# Regulator of G-protein signaling 7 (eat-16), Caenorhabditis elegans [O17589]

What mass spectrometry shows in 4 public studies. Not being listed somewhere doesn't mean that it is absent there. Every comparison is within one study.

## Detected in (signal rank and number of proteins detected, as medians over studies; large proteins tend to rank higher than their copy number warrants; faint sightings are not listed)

- whole organism [rank 3500 of 5300 (1 study)]
- young adult [rank 3400 of 4900 (1 study)]

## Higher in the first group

- ufd-3 mutant vs wild type — whole Caenorhabditis elegans worms — 2.5x (n=3)
- adult day 12 vs adult day 2, both control RNAi — whole adult Caenorhabditis elegans worms fed E. coli HT115 — 1.8x (n=5)